== Chlorocebus sabaeus KIF21A Kinesin family member 21A ==

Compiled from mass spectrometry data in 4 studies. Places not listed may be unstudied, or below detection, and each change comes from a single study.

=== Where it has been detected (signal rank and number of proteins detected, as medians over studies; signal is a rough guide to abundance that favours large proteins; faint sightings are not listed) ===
* Vero E6 cells (Chlorocebus sabaeus with Severe acute respiratory syndrome coronavirus 2) — #1700 of 4400 (3 studies, 1600 to 3100)
* Vero E6 cells — #2200 of 5100 (2 studies, 1200 to 3100)
* COS-7 cells — #5300 of 7900 (1 study)